Mus musculus Aco2 – Aconitate hydratase, mitochondrial (entries 1 to 223 of 671)

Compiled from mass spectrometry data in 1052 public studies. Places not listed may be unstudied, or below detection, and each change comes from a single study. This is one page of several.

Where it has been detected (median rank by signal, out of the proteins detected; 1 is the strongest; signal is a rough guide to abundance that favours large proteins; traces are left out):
brown adipose tissue [rank 5 of 3800 (12 studies, middle half 4 to 6)]
heart infarct border zone [rank 5 of 2900 (1 study)]
left atrium [rank 8 of 5300 (2 studies, 8 to 9)]
adipose tissue [rank 10 of 6500 (1 study)]
right atrium [rank 10 of 5500 (2 studies, 9 to 11)]
Purkinje cells [rank 8 of 2600 (1 study)]
left ventricle [rank 11 of 4600 (7 studies, 5 to 18)]
right ventricle [rank 12 of 4800 (4 studies, 3 to 17)]
kidney tubules [rank 15 of 6100 (2 studies, 12 to 18)]
submandibular gland [rank 12 of 3900 (1 study)]
heart [rank 15 of 3300 (39 studies, middle half 10 to 25)]
kidney (Mus musculus with Mouse kidney parvovirus) [rank 12 of 2100 (1 study)]
cardiomyocytes [rank 10 of 1600 (4 studies, 3 to 23)]
kidney [rank 18 of 4600 (29 studies, middle half 14 to 41)]
spinal cord stem cell cultures [rank 19 of 4900 (1 study)]
heart left ventricle [rank 14 of 2500 (8 studies, middle half 10 to 17)]
NSC-34 cells [rank 25 of 6300 (1 study)]
olfactory bulb [rank 19 of 3600 (3 studies, 15 to 42)]
thalamus [rank 26 of 5200 (2 studies, 23 to 29)]
forebrain [rank 26 of 4700 (2 studies, 22 to 29)]
mixed forebrain culture [rank 22 of 3300 (1 study)]
diaphragm [rank 30 of 6100 (1 study)]
prefrontal cortex [rank 29 of 5600 (4 studies, 23 to 39)]
colon epithelium (Mus musculus with Citrobacter rodentium) [rank 32 of 6300 (1 study)]
sperm [rank 27 of 4200 (3 studies, 16 to 48)]
ventral tegmental area [rank 24 of 3200 (1 study)]
spinal cord neural stem cells [rank 32 of 5400 (1 study)]
cerebral cortex [rank 32 of 4400 (16 studies, middle half 22 to 48)]
brain endothelial cells [rank 27 of 3100 (7 studies, 4 to 63)]
colon epithelial cells [rank 35 of 4700 (5 studies, 17 to 200)]
gastric epithelial cells [rank 34 of 4400 (1 study)]
muscle [rank 31 of 3500 (3 studies, 31 to 39)]
striatum [rank 36 of 4700 (11 studies, middle half 28 to 48)]
brain [rank 35 of 4300 (47 studies, middle half 28 to 55)]
hippocampus [rank 34 of 4000 (50 studies, middle half 23 to 48)]
kidney cortex [rank 23 of 1800 (1 study)]
midbrain [rank 40 of 5100 (1 study)]
corpus callosum [rank 40 of 5100 (2 studies, 27 to 54)]
motor cortex [rank 26 of 2100 (1 study)]
rectus femoris muscle [rank 30 of 2700 (1 study)]
hippocampal slice culture [rank 25 of 1800 (1 study)]
cortex [rank 30 of 2500 (5 studies, 23 to 42)]
ventral mesencephalon [rank 23 of 1500 (1 study)]
hypothalamus [rank 38 of 3900 (9 studies, middle half 29 to 54)]
cardiac outflow tract [rank 49 of 6200 (1 study)]
caudate putamen [rank 24 of 1500 (1 study)]
pancreatic islets [rank 48 of 5500 (7 studies, 29 to 73)]
medial forebrain bundle [rank 25 of 1500 (1 study)]
intestinal epithelial cells [rank 56 of 7300 (1 study)]
spinal cord [rank 38 of 3300 (6 studies, 25 to 81)]
nucleus accumbens [rank 28 of 1700 (4 studies, 22 to 33)]
extensor digitorum longus muscle [rank 39 of 3400 (2 studies, 23 to 55)]
proximal colon [rank 52 of 5900 (1 study)]
muscle-tendon junction [rank 40 of 3400 (1 study)]
circle of Willis [rank 45 of 4000 (1 study)]
thoracic aorta [rank 48 of 4400 (2 studies, 12 to 83)]
cortical cultures (Mus musculus with Human alphaherpesvirus 1) [rank 47 of 4100 (1 study)]
glomerulus [rank 48 of 4200 (5 studies, 19 to 220)]
MIN6 cells [rank 57 of 5600 (2 studies, 54 to 60)]
soleus muscle [rank 40 of 2700 (9 studies, middle half 14 to 53)]
forebrain excitatory neurons [rank 53 of 4700 (1 study)]
cultured hippocampal neurons [rank 52 of 4400 (1 study)]
skeletal muscle [rank 44 of 3000 (18 studies, middle half 28 to 60)]
distal colon [rank 63 of 6000 (1 study)]
cortico-hippocampal neurons [rank 51 of 3800 (1 study)]
dendritic cells [rank 20 of 560 (1 study)]
glomeruli [rank 84 of 9700 (1 study)]
suprachiasmatic nucleus [rank 33 of 1500 (1 study)]
MH22a cells [rank 70 of 6300 (1 study)]
primary neurons [rank 64 of 5000 (2 studies, 44 to 83)]
hippocampal CA pyramidal cell layer [rank 55 of 3800 (1 study)]
osteoclasts [rank 53 of 3400 (1 study)]
frontal cortex [rank 59 of 4200 (3 studies, 20 to 96)]
spermatocytes [rank 77 of 7000 (1 study)]
aorta [rank 48 of 2800 (6 studies, 32 to 190)]
stomach [rank 81 of 7700 (3 studies, 44 to 260)]
KPK cells [rank 56 of 3700 (1 study)]
colon enterocytes [rank 36 of 1500 (1 study)]
flexor digitorum brevis muscle [rank 38 of 1700 (1 study)]
glomerular endothelial cells [rank 59 of 4000 (1 study)]
cerebellum [rank 56 of 3500 (12 studies, middle half 46 to 66)]
Neuro-2a cells [rank 69 of 5200 (4 studies, 39 to 88)]
cecum [rank 63 of 4200 (1 study)]
cortical GFP-negative cells [rank 61 of 3900 (2 studies, 42 to 80)]
lymph node fibroblastic reticular cells [rank 51 of 2800 (1 study)]
orthotopic ovarian tumor [rank 30 of 930 (1 study)]
thymus [rank 89 of 7800 (3 studies, 51 to 260)]
subcutaneous adipose tissue [rank 80 of 6200 (2 studies, 78 to 81)]
colon absorptive progenitor cells [rank 41 of 1600 (1 study)]
astrocytes [rank 84 of 6800 (2 studies, 12 to 160)]
small intestine epithelium [rank 68 of 4200 (2 studies, 63 to 72)]
medial prefrontal cortex [rank 51 of 2400 (1 study)]
triceps brachii muscle [rank 48 of 2000 (1 study)]
quadriceps muscle [rank 60 of 3100 (3 studies, 38 to 69)]
fibroblasts [rank 88 of 6400 (2 studies, 82 to 95)]
liver endothelial cells [rank 71 of 4100 (1 study)]
alveolar type 2 cells [rank 68 of 3700 (1 study)]
retina [rank 62 of 3000 (16 studies, middle half 40 to 110)]
tibialis anterior muscle [rank 50 of 1900 (4 studies, 29 to 68)]
back skin [rank 69 of 3600 (1 study)]
dentate gyrus [rank 72 of 3800 (2 studies, 35 to 110)]
intestinal organoids [rank 79 of 4600 (3 studies, 64 to 220)]
spermatogonia [rank 92 of 5900 (2 studies, 90 to 94)]
lung fibroblasts [rank 100 of 7100 (1 study)]
sublingual gland [rank 75 of 3900 (1 study)]
spleen B cells [rank 94 of 5900 (2 studies, 94 to 95)]
mesangial cells [rank 73 of 3500 (1 study)]
kidney glomerulus [rank 120 of 8800 (1 study)]
brainstem [rank 72 of 3300 (1 study)]
gastrocnemius muscle [rank 60 of 2300 (8 studies, middle half 50 to 63)]
cortical neurons (Mus musculus with West Nile virus) [rank 88 of 4800 (1 study)]
cortical neurons [rank 89 of 4900 (9 studies, middle half 65 to 120)]
B16-F10 cells [rank 110 of 7400 (1 study)]
lacrimal gland [rank 49 of 1500 (1 study)]
B16 cells [rank 97 of 5600 (1 study)]
podocytes [rank 96 of 5500 (2 studies, 70 to 120)]
colon secretory progenitor cells [rank 44 of 1100 (1 study)]
neural retina [rank 100 of 6200 (2 studies, 68 to 140)]
inhibitory forebrain neurons [rank 81 of 3800 (1 study)]
dorsal root ganglion [rank 120 of 7900 (3 studies, 24 to 160)]
subcutaneous white adipose tissue [rank 110 of 6100 (3 studies, 100 to 120)]
KP-1 cells [rank 82 of 3600 (1 study)]
cortical astrocytes [rank 85 of 3900 (2 studies, 52 to 120)]
hippocampal neurons [rank 120 of 7300 (2 studies, 100 to 130)]
colon crypt stem cells [rank 55 of 1600 (1 study)]
epididymal white adipose tissue [rank 97 of 4800 (5 studies, 51 to 240)]
induced regulatory T cells [rank 87 of 3800 (1 study)]
dentate gyrus granule cell layer [rank 87 of 3700 (1 study)]
visceral adipose tissue [rank 110 of 6300 (2 studies, 110 to 120)]
aortic arch [rank 59 of 1700 (3 studies, 32 to 87)]
blood basophils [rank 88 of 3700 (1 study)]
gonadal adipose tissue [rank 120 of 6400 (1 study)]
lineage-negative bone marrow cells [rank 92 of 4000 (1 study)]
heart endothelial cells [rank 42 of 820 (1 study)]
colon [rank 86 of 3400 (11 studies, middle half 69 to 180)]
reprogrammed hepatocytes [rank 91 of 3800 (1 study)]
embryonic heart ventricle [rank 33 of 500 (1 study)]
back skin dermis [rank 65 of 1900 (1 study)]
large intestine [rank 130 of 7300 (1 study)]
LLC cells [rank 110 of 5500 (1 study)]
bone marrow-derived dendritic cells (Mus musculus with Murine coronavirus) [rank 77 of 2600 (1 study)]
ear dermis [rank 68 of 2000 (1 study)]
cardiac endothelial cells [rank 71 of 2100 (1 study)]
testis [rank 110 of 4800 (10 studies, middle half 79 to 150)]
aortic root [rank 76 of 2400 (1 study)]
naive CD4+ T cells [rank 90 of 3500 (4 studies, 52 to 160)]
intestine [rank 120 of 6000 (4 studies, 72 to 580)]
TtT/GF cells [rank 69 of 2000 (1 study)]
NCU10K cells [rank 94 of 3600 (1 study)]
Y1 cells [rank 93 of 3400 (1 study)]
kidney medullary cells [rank 100 of 4200 (1 study)]
peritoneal mast cells [rank 110 of 4700 (1 study)]
lung tumor [rank 120 of 5000 (2 studies, 92 to 140)]
cone photoreceptors [rank 56 of 1100 (1 study)]
preosteoclasts [rank 130 of 5600 (1 study)]
neuroblastoma tumor [rank 150 of 8200 (2 studies, 140 to 160)]
ovary [rank 140 of 6900 (2 studies, 79 to 200)]
colon (Mus musculus with Citrobacter rodentium) [rank 120 of 4700 (1 study)]
microglia [rank 130 of 5600 (10 studies, middle half 74 to 190)]
B cells [rank 140 of 6000 (3 studies, 120 to 410)]
T cells [rank 120 of 5100 (4 studies, 110 to 360)]
CD4+ T cells [rank 140 of 6100 (9 studies, middle half 130 to 390)]
activated CD4+ T cells [rank 120 of 4600 (2 studies, 120 to 130)]
EpH4 cells [rank 77 of 1800 (1 study)]
iKras PDAC cells [rank 130 of 5100 (1 study)]
abscess interface (Mus musculus with Staphylococcus aureus) [rank 86 of 2200 (1 study)]
Ba/F3 cells [rank 130 of 4900 (3 studies, 130 to 140)]
gonadal white adipose tissue [rank 60 of 1000 (1 study)]
jejunum [rank 130 of 4500 (4 studies, 73 to 140)]
cochlea [rank 68 of 1300 (1 study)]
mIMCD-3 cells [rank 140 of 5100 (2 studies, 62 to 210)]
mini-oocytes [rank 150 of 6000 (1 study)]
pulmonary artery smooth muscle cells [rank 91 of 2200 (1 study)]
bone marrow pro/pre-B cells [rank 130 of 4200 (1 study)]
activated B cells [rank 180 of 7800 (2 studies, 120 to 230)]
peritoneal exudate cells [rank 140 of 4700 (1 study)]
LM3 cells [rank 160 of 5800 (1 study)]
lung [rank 150 of 5000 (21 studies, middle half 110 to 280)]
spleen T cells [rank 120 of 3300 (1 study)]
liver [rank 140 of 4400 (98 studies, middle half 100 to 210)]
Th2 cells [rank 180 of 7200 (2 studies, 60 to 290)]
hepatocytes [rank 130 of 3600 (6 studies, 79 to 720)]
trachea [rank 76 of 1300 (1 study)]
blood progenitor cells [rank 190 of 8300 (1 study)]
small intestine [rank 150 of 5200 (3 studies, 140 to 160)]
forepaw [rank 130 of 3500 (1 study)]
Th17 cells [rank 150 of 4600 (2 studies, 100 to 190)]
round spermatids [rank 170 of 6100 (2 studies, 84 to 260)]
cytotoxic T cells [rank 180 of 6600 (5 studies, 120 to 210)]
MutuDC cells [rank 180 of 6400 (1 study)]
N9 microglia [rank 180 of 6300 (1 study)]
gonadal white adipocytes [rank 190 of 7600 (1 study)]
alveolar macrophages [rank 140 of 4000 (1 study)]
cerebral microvessels [rank 110 of 2300 (1 study)]
liver sinusoidal endothelial cells [rank 180 of 6500 (1 study)]
hematopoietic stem cells [rank 89 of 1500 (3 studies, 61 to 140)]
fetal liver HSPCs [rank 140 of 3800 (1 study)]
splenic red pulp macrophages [rank 180 of 6400 (1 study)]
AML cells [rank 170 of 5600 (1 study)]
embryonic cerebral cortex [rank 180 of 6200 (2 studies, 140 to 220)]
ileum (Mus musculus with Schistosoma mansoni) [rank 77 of 1100 (1 study)]
pelvis [rank 180 of 6100 (1 study)]
kidney abscess (Mus musculus with Staphylococcus aureus) [rank 110 of 2100 (1 study)]
C2C12 myotubes [rank 150 of 3700 (4 studies, 35 to 380)]
skeletal muscle endothelial cells [rank 69 of 810 (1 study)]
cortical thymic epithelial cells [rank 130 of 2900 (1 study)]
pancreas [rank 170 of 4800 (4 studies, 73 to 300)]
ileum [rank 98 of 1600 (3 studies, 80 to 230)]
preCFU-E bone marrow progenitors [rank 160 of 4400 (1 study)]
bone marrow inflammatory monocytes [rank 200 of 6700 (1 study)]
NIH-3T3 cells [rank 160 of 4100 (10 studies, middle half 150 to 260)]
T-cell blasts [rank 160 of 4100 (1 study)]
preMegE bone marrow progenitors [rank 160 of 4200 (1 study)]
marginal zone B cells [rank 180 of 4900 (1 study)]
splenic marginal zone B cells [rank 180 of 4900 (1 study)]
muscle stem cells [rank 200 of 5900 (2 studies, 80 to 320)]
cancer-associated fibroblasts [rank 190 of 5500 (1 study)]
colon tuft cells [rank 75 of 830 (1 study)]
CLU177 cells [rank 170 of 4100 (1 study)]
naive CD8+ T cells [rank 180 of 4700 (2 studies, 170 to 200)]
pancreatic cancer organoids [rank 190 of 5100 (1 study)]
superior mesenteric artery [rank 130 of 2400 (1 study)]
hepatoma cells [rank 250 of 8600 (1 study)]